## Os03g0197300 Os03g0197300 protein, Oryza sativa

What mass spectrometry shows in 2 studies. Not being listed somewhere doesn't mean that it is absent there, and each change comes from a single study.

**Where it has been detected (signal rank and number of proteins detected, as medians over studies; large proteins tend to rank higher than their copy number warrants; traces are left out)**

  seed — rank 81 of 6000 (1 study)

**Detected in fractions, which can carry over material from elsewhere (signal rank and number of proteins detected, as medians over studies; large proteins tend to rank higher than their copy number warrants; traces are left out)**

  mature grain, starch granules — rank 38 of 1200 (1 study)

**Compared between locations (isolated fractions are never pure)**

  seed vs leaf, in Oryza sativa: 150× higher (n=3)